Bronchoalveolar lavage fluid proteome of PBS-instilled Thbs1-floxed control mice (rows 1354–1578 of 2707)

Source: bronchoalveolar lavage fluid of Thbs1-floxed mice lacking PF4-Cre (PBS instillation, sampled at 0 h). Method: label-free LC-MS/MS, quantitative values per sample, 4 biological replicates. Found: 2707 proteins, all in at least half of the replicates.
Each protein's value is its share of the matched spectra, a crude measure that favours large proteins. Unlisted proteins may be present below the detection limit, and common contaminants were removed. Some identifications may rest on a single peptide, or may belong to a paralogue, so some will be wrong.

| gene | name | amount (ppm) | detected in |
| --- | --- | --- | --- |
| Ap3m1 | AP-3 complex subunit mu-1 | 95 | 4/4 |
| Ogfr | Opioid growth factor receptor | 95 | 4/4 |
| Rheb | GTP-binding protein Rheb | 95 | 4/4 |
| Cpn1 | Carboxypeptidase N catalytic chain | 95 | 3/4 |
| Arpc1a | Actin-related protein 2/3 complex subunit 1A | 95 | 4/4 |
| Dusp3 | Dual specificity protein phosphatase 3 | 95 | 4/4 |
| Mst1 | Hepatocyte growth factor-like protein | 95 | 4/4 |
| Ap1s1 | AP-1 complex subunit sigma-1A | 95 | 4/4 |
| Tbcd | Tubulin-specific chaperone D | 95 | 4/4 |
| Thbs4 | Thrombospondin-4 | 95 | 3/4 |
| Sparcl1 | SPARC-like protein 1 | 95 | 3/4 |
| Hpcal1 | Hippocalcin-like protein 1 | 95 | 3/4 |
| Bag3 | BAG family molecular chaperone regulator 3 | 95 | 4/4 |
| Dync1i2 | Cytoplasmic dynein 1 intermediate chain 2 | 95 | 4/4 |
| Prrc2c | Protein PRRC2C | 95 | 4/4 |
| Nherf2 | Na(+)/H(+) exchange regulatory cofactor NHE-RF2 | 95 | 4/4 |
| Cela1 | Chymotrypsin-like elastase family member 1 | 95 | 4/4 |
| Echdc1 | Ethylmalonyl-CoA decarboxylase | 95 | 4/4 |
| Glb1 | Beta-galactosidase | 95 | 4/4 |
| Dnajc7 | DnaJ homolog subfamily C member 7 | 95 | 4/4 |
| Cnpy2 | Protein canopy homolog 2 | 95 | 4/4 |
| Ap1g1 | AP-1 complex subunit gamma-1 | 95 | 4/4 |
| Lpp | Lipoma-preferred partner homolog | 95 | 4/4 |
| Eci1 | Enoyl-CoA delta isomerase 1, mitochondrial | 95 | 4/4 |
| Nagk | N-acetyl-D-glucosamine kinase | 95 | 4/4 |
| Klc4 | Kinesin light chain 4 | 95 | 4/4 |
| Naprt | Nicotinate phosphoribosyltransferase | 95 | 4/4 |
| Sorl1 | Sortilin-related receptor | 95 | 4/4 |
| Rab25 | Ras-related protein Rab-25 | 95 | 4/4 |
| Mlf1 | Myeloid leukemia factor 1 | 95 | 3/4 |
| Habp2 | Factor VII-activating protease | 95 | 4/4 |
| Aimp2 | Aminoacyl tRNA synthase complex-interacting multifunctional protein 2 | 95 | 4/4 |
| Ubap2l | Ubiquitin-associated protein 2-like | 95 | 4/4 |
| Npepl1 | Probable aminopeptidase NPEPL1 | 95 | 4/4 |
| Cdk4 | Cyclin-dependent kinase 4 | 95 | 3/4 |
| Sdcbp | Syntenin-1 | 95 | 4/4 |
| Retnla | Resistin-like alpha | 95 | 4/4 |
| Acaa1a | 3-ketoacyl-CoA thiolase A, peroxisomal | 95 | 4/4 |
| Dnajb4 | DnaJ homolog subfamily B member 4 | 95 | 4/4 |
| Prpsap2 | Phosphoribosyl pyrophosphate synthase-associated protein 2 | 95 | 4/4 |
| Gale | UDP-glucose 4-epimerase | 95 | 4/4 |
| Pttg1ip | Pituitary tumor-transforming gene 1 protein-interacting protein | 95 | 4/4 |
| Aqp5 | Aquaporin-5 | 95 | 4/4 |
| Nucks1 | Nuclear ubiquitous casein and cyclin-dependent kinase substrate 1 | 95 | 4/4 |
| C1s1 | Complement C1s-1 subcomponent | 95 | 4/4 |
| Arrdc1 | Arrestin domain-containing protein 1 | 95 | 4/4 |
| Sparc | SPARC | 95 | 4/4 |
| F10 | Coagulation factor X | 95 | 4/4 |
| Ap2a2 | AP-2 complex subunit alpha-2 | 95 | 4/4 |
| Cdh13 | Cadherin-13 | 95 | 4/4 |
| As3mt | Arsenite methyltransferase | 95 | 4/4 |
| Aacs | Acetoacetyl-CoA synthetase | 95 | 4/4 |
| Tmx3 | Protein disulfide-isomerase TMX3 | 95 | 4/4 |
| Nedd4l | E3 ubiquitin-protein ligase NEDD4-like | 95 | 2/4 |
| Grb2 | Growth factor receptor-bound protein 2 | 95 | 4/4 |
| Smc1b | Structural maintenance of chromosomes protein 1B | 95 | 4/4 |
| Prdx3 | Thioredoxin-dependent peroxide reductase, mitochondrial | 95 | 4/4 |
| Uba3 | NEDD8-activating enzyme E1 catalytic subunit | 95 | 4/4 |
| Rab21 | Ras-related protein Rab-21 | 95 | 4/4 |
| Cmpk2 | UMP-CMP kinase 2, mitochondrial | 95 | 4/4 |
| Snu13 | NHP2-like protein 1 | 95 | 4/4 |
| Ly75 | Lymphocyte antigen 75 | 95 | 4/4 |
| P01647 | Ig kappa chain V-V region HP 124E1 | 95 | 4/4 |
| Rpl36a | Large ribosomal subunit protein eL42 | 95 | 3/4 |
| Pmvk | Phosphomevalonate kinase | 95 | 4/4 |
| Ube2o | (E3-independent) E2 ubiquitin-conjugating enzyme UBE2O | 95 | 4/4 |
| Reep6 | Receptor expression-enhancing protein 6 | 95 | 4/4 |
| Pxn | Paxillin | 95 | 4/4 |
| Ilk | Scaffold protein ILK | 95 | 4/4 |
| Pla2g4a | Cytosolic phospholipase A2 | 95 | 4/4 |
| Snrpd3 | Small nuclear ribonucleoprotein Sm D3 | 95 | 4/4 |
| Fcsk | L-fucose kinase | 95 | 4/4 |
| Unc45a | Protein unc-45 homolog A | 95 | 3/4 |
| Uap1 | UDP-N-acetylhexosamine pyrophosphorylase | 95 | 4/4 |
| Mat2a | S-adenosylmethionine synthase isoform type-2 | 95 | 4/4 |
| Atox1 | Copper transport protein ATOX1 | 95 | 4/4 |
| Gipc2 | PDZ domain-containing protein GIPC2 | 95 | 4/4 |
| Sar1b | Small COPII coat GTPase SAR1B | 95 | 4/4 |
| Atp6v1c1 | V-type proton ATPase subunit C 1 | 95 | 4/4 |
| Fdps | Farnesyl pyrophosphate synthase | 95 | 3/4 |
| Cpb2 | Carboxypeptidase B2 | 95 | 4/4 |
| Tecr | Very-long-chain enoyl-CoA reductase | 95 | 4/4 |
| P01660 | Ig kappa chain V-III region PC 3741/TEPC 111 | 94 | 4/4 |
| Cryzl1 | Quinone oxidoreductase-like protein 1 | 94 | 4/4 |
| Gclm | Glutamate--cysteine ligase regulatory subunit | 94 | 4/4 |
| Vill | Villin-like protein | 94 | 4/4 |
| Cert1 | Ceramide transfer protein | 94 | 3/4 |
| Ckmt2 | Creatine kinase S-type, mitochondrial | 94 | 2/4 |
| Klk1b5 | Kallikrein 1-related peptidase b5 | 81 | 2/4 |
| Acad9 | Complex I assembly factor ACAD9, mitochondrial | 80 | 4/4 |
| Abhd16a | Phosphatidylserine lipase ABHD16A | 80 | 4/4 |
| Eif2s3x | Eukaryotic translation initiation factor 2 subunit 3, X-linked | 80 | 4/4 |
| Gtpbp1 | GTP-binding protein 1 | 80 | 4/4 |
| Slc25a12 | Electrogenic aspartate/glutamate antiporter SLC25A12, mitochondrial | 80 | 4/4 |
| Gp2 | Pancreatic secretory granule membrane major glycoprotein GP2 | 80 | 4/4 |
| Mpo | Myeloperoxidase | 80 | 4/4 |
| Chmp2a | Charged multivesicular body protein 2a | 80 | 4/4 |
| Endod1 | Endonuclease domain-containing 1 protein | 80 | 4/4 |
| Rida | 2-iminobutanoate/2-iminopropanoate deaminase | 80 | 4/4 |
| Col12a1 | Collagen alpha-1(XII) chain | 80 | 4/4 |
| Casp8 | Caspase-8 | 80 | 4/4 |
| Denr | Density-regulated protein | 80 | 4/4 |
| Actr1b | Beta-centractin | 80 | 3/4 |
| Tfrc | Transferrin receptor protein 1 | 80 | 4/4 |
| Lrrc47 | Leucine-rich repeat-containing protein 47 | 80 | 3/4 |
| Kcnrg | Potassium channel regulatory protein | 80 | 4/4 |
| Casp7 | Caspase-7 | 80 | 4/4 |
| Gmfg | Glia maturation factor gamma | 80 | 4/4 |
| Dync1li2 | Cytoplasmic dynein 1 light intermediate chain 2 | 80 | 4/4 |
| Ssb | Lupus La protein homolog | 80 | 4/4 |
| Srsf1 | Serine/arginine-rich splicing factor 1 | 80 | 4/4 |
| Atp5po | ATP synthase peripheral stalk subunit OSCP, mitochondrial | 80 | 4/4 |
| Rnaset2a | Ribonuclease T2-A | 80 | 4/4 |
| Trnt1 | CCA tRNA nucleotidyltransferase 1, mitochondrial | 80 | 4/4 |
| Cybb | NADPH oxidase 2 | 80 | 4/4 |
| Tkfc | Triokinase/FMN cyclase | 80 | 4/4 |
| Rbm3 | RNA-binding protein 3 | 80 | 4/4 |
| Acp1 | Low molecular weight phosphotyrosine protein phosphatase | 80 | 4/4 |
| Fxr1 | RNA-binding protein FXR1 | 80 | 4/4 |
| Man2b2 | Epididymis-specific alpha-mannosidase | 80 | 4/4 |
| Msln | Mesothelin | 80 | 4/4 |
| Eefsec | Selenocysteine-specific elongation factor | 80 | 4/4 |
| Prkag1 | 5'-AMP-activated protein kinase subunit gamma-1 | 80 | 4/4 |
| Kctd12 | BTB/POZ domain-containing protein KCTD12 | 80 | 4/4 |
| Atxn10 | Ataxin-10 | 80 | 4/4 |
| Sumo2 | Small ubiquitin-related modifier 2 | 80 | 3/4 |
| Cul2 | Cullin-2 | 80 | 4/4 |
| Ap1m2 | AP-1 complex subunit mu-2 | 80 | 4/4 |
| Hmgn5 | High mobility group nucleosome-binding domain-containing protein 5 | 80 | 3/4 |
| Arpc5l | Actin-related protein 2/3 complex subunit 5-like protein | 80 | 4/4 |
| Thrap3 | Thyroid hormone receptor-associated protein 3 | 80 | 4/4 |
| Paip1 | Polyadenylate-binding protein-interacting protein 1 | 80 | 4/4 |
| Bola1 | BolA-like protein 1 | 80 | 4/4 |
| Mapk9 | Mitogen-activated protein kinase 9 | 80 | 4/4 |
| Acsm1 | Acyl-coenzyme A synthetase ACSM1, mitochondrial | 80 | 4/4 |
| Enah | Protein enabled homolog | 80 | 4/4 |
| Clint1 | Clathrin interactor 1 | 80 | 4/4 |
| Pdcd10 | Programmed cell death protein 10 | 80 | 4/4 |
| Samd9l | Sterile alpha motif domain-containing protein 9-like | 80 | 4/4 |
| Sec11a | Signal peptidase complex catalytic subunit SEC11A | 80 | 4/4 |
| Mme | Neprilysin | 80 | 4/4 |
| Rap2a | Ras-related protein Rap-2a | 80 | 3/4 |
| Lgi3 | Leucine-rich repeat LGI family member 3 | 80 | 4/4 |
| Mindy1 | Ubiquitin carboxyl-terminal hydrolase MINDY-1 | 80 | 4/4 |
| Metap1 | Methionine aminopeptidase 1 | 80 | 4/4 |
| Uba2 | SUMO-activating enzyme subunit 2 | 80 | 4/4 |
| Eps8l1 | Epidermal growth factor receptor kinase substrate 8-like protein 1 | 80 | 4/4 |
| Tmed4 | Transmembrane emp24 domain-containing protein 4 | 80 | 4/4 |
| Ift81 | Intraflagellar transport protein 81 homolog | 80 | 4/4 |
| Fdx1 | Adrenodoxin, mitochondrial | 80 | 4/4 |
| Naa50 | N-alpha-acetyltransferase 50 | 80 | 3/4 |
| Slc3a2 | Amino acid transporter heavy chain SLC3A2 | 80 | 4/4 |
| Nop2 | 28S rRNA (cytosine-C(5))-methyltransferase | 80 | 3/4 |
| Ctsa | Lysosomal protective protein | 80 | 4/4 |
| Get3 | ATPase GET3 | 80 | 3/4 |
| Nectin1 | Nectin-1 | 80 | 4/4 |
| Aimp1 | Aminoacyl tRNA synthase complex-interacting multifunctional protein 1 | 80 | 4/4 |
| Ces1e | Carboxylesterase 1E | 80 | 4/4 |
| Arfgef2 | Brefeldin A-inhibited guanine nucleotide-exchange protein 2 | 80 | 4/4 |
| Ighv3-6 | Ig heavy chain V region 3-6 | 79 | 4/4 |
| Tspan8 | Tetraspanin-8 | 79 | 4/4 |
| Rpl34 | Large ribosomal subunit protein eL34 | 79 | 4/4 |
| Trip10 | Cdc42-interacting protein 4 | 79 | 4/4 |
| Ppp1r12a | Protein phosphatase 1 regulatory subunit 12A | 79 | 4/4 |
| Actl6a | Actin-like protein 6A | 79 | 3/4 |
| Arap1 | Arf-GAP with Rho-GAP domain, ANK repeat and PH domain-containing protein 1 | 79 | 4/4 |
| Faf1 | FAS-associated factor 1 | 79 | 4/4 |
| Il18r1 | Interleukin-18 receptor 1 | 79 | 3/4 |
| Abcf3 | ATP-binding cassette sub-family F member 3 | 79 | 4/4 |
| Sirt2 | NAD-dependent protein deacetylase sirtuin-2 | 79 | 3/4 |
| Nudt2 | Bis(5'-nucleosyl)-tetraphosphatase [asymmetrical] | 79 | 4/4 |
| Prmt1 | Protein arginine N-methyltransferase 1 | 79 | 4/4 |
| F9 | Coagulation factor IX | 79 | 3/4 |
| Nckap1 | Nck-associated protein 1 | 79 | 4/4 |
| Gsk3b | Glycogen synthase kinase-3 beta | 79 | 4/4 |
| Dhrs3 | Short-chain dehydrogenase/reductase 3 | 79 | 4/4 |
| Sh3bgrl3 | SH3 domain-binding glutamic acid-rich-like protein 3 | 79 | 4/4 |
| Ripk1 | Receptor-interacting serine/threonine-protein kinase 1 | 79 | 4/4 |
| Dnaja4 | DnaJ homolog subfamily A member 4 | 79 | 4/4 |
| Stk38 | Serine/threonine-protein kinase 38 | 79 | 4/4 |
| Slc44a2 | Choline transporter-like protein 2 | 79 | 4/4 |
| Ecpas | Proteasome adapter and scaffold protein ECM29 | 79 | 4/4 |
| Adss1 | Adenylosuccinate synthetase isozyme 1 | 79 | 4/4 |
| Pggt1b | Geranylgeranyl transferase type-1 subunit beta | 79 | 4/4 |
| Chchd3 | MICOS complex subunit Mic19 | 79 | 3/4 |
| P01654 | Ig kappa chain V-III region PC 2880/PC 1229 | 79 | 4/4 |
| Mpp1 | 55 kDa erythrocyte membrane protein | 79 | 3/4 |
| Cpq | Carboxypeptidase Q | 79 | 4/4 |
| Sbp | Prostatic spermine-binding protein | 79 | 4/4 |
| Naa25 | N-alpha-acetyltransferase 25, NatB auxiliary subunit | 79 | 4/4 |
| P04940 | Ig kappa chain V-VI region NQ2-17.4.1 | 79 | 4/4 |
| Arfgap2 | ADP-ribosylation factor GTPase-activating protein 2 | 79 | 4/4 |
| Pcyox1 | Prenylcysteine oxidase 1 | 79 | 3/4 |
| Pdcd4 | Programmed cell death protein 4 | 79 | 4/4 |
| Dapk2 | Death-associated protein kinase 2 | 79 | 4/4 |
| Zmpste24 | CAAX prenyl protease 1 homolog | 79 | 3/4 |
| Aprt | Adenine phosphoribosyltransferase | 79 | 4/4 |
| Dpep1 | Dipeptidase 1 | 79 | 4/4 |
| Snx27 | Sorting nexin-27 | 79 | 3/4 |
| Snca | Alpha-synuclein | 79 | 4/4 |
| Cdh5 | Cadherin-5 | 79 | 4/4 |
| Cul1 | Cullin-1 | 79 | 4/4 |
| Ggct | Gamma-glutamylcyclotransferase | 79 | 4/4 |
| Eif4a3 | Eukaryotic initiation factor 4A-III | 79 | 3/4 |
| Gns | N-acetylglucosamine-6-sulfatase | 79 | 4/4 |
| Fau | Ubiquitin-like FUBI-ribosomal protein eS30 fusion protein | 79 | 4/4 |
| Stom | Stomatin | 79 | 4/4 |
| Cops6 | COP9 signalosome complex subunit 6 | 79 | 3/4 |
| Rpl22 | Large ribosomal subunit protein eL22 | 79 | 4/4 |
| Edf1 | Endothelial differentiation-related factor 1 | 79 | 3/4 |
| Naa15 | N-alpha-acetyltransferase 15, NatA auxiliary subunit | 79 | 4/4 |
| Elapor1 | Endosome/lysosome-associated apoptosis and autophagy regulator 1 | 79 | 3/4 |
| Scfd1 | Sec1 family domain-containing protein 1 | 79 | 4/4 |
| Braf | Serine/threonine-protein kinase B-raf | 79 | 4/4 |
| Epb41 | Protein 4.1 | 79 | 3/4 |
| Serpinb11 | Serpin B11 | 79 | 3/4 |
| Dhx29 | ATP-dependent RNA helicase DHX29 | 79 | 4/4 |
| Caprin1 | Caprin-1 | 79 | 3/4 |
| Nudcd1 | NudC domain-containing protein 1 | 79 | 4/4 |
| Ogn | Mimecan | 79 | 4/4 |
| Nae1 | NEDD8-activating enzyme E1 regulatory subunit | 79 | 4/4 |
| Tmem43 | Transmembrane protein 43 | 79 | 4/4 |
| Ppme1 | Protein phosphatase methylesterase 1 | 79 | 3/4 |
| Vps36 | Vacuolar protein-sorting-associated protein 36 | 79 | 4/4 |
| Ufsp2 | Ufm1-specific protease 2 | 79 | 4/4 |